Trypanosoma cruzi Tc00.1047053504045.110 – urocanate hydratase

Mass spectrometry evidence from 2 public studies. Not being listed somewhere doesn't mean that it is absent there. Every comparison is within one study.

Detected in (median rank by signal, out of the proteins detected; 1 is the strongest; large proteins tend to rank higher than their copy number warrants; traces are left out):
epimastigotes — rank 120 of 7500 (1 study)
cultured cells — rank 95 of 1900 (1 study)
trypomastigotes — rank 180 of 3400 (1 study)
cultured cells — rank 170 of 1900 (1 study)
amastigotes — rank 950 of 4700 (1 study)

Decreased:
amastigote vs epimastigote stage, in Trypanosoma cruzi CL Brener parasites: 11x (n=8)